**Sus scrofa CYBRD1 Cytochrome b reductase 1**

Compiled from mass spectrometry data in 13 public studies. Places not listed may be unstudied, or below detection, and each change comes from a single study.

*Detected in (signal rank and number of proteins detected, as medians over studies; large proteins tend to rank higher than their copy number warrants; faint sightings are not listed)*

* lung [no. 750 of 4600 (1 study)]
* lung [no. 1100 of 6100 (1 study)]
* longissimus dorsi muscle [no. 1800 of 5100 (1 study)]
* right atrium [no. 2200 of 5200 (1 study)]
* duodenum [no. 2000 of 3500 (1 study)]
* pancreas [no. 2800 of 6900 (1 study)]
* left atrium [no. 2500 of 5200 (1 study)]
* kidney [no. 2000 of 3300 (1 study)]
* endometrium [no. 2800 of 5100 (1 study)]
* pancreatic ductal organoids [no. 5300 of 8300 (1 study)]

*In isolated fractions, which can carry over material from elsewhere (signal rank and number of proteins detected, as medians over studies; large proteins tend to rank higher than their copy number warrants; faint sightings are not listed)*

* seminal plasma, extracellular vesicles [no. 41 of 1700 (3 studies, 29 to 62)]

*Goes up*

* backfat of Ningxiang barrow pigs; 360 days vs 60 days of age: 1.8x (n=3)

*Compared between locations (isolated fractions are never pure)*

* heart tissue biopsies of pigs; right atrium vs right ventricle: 4.3x higher (n=3)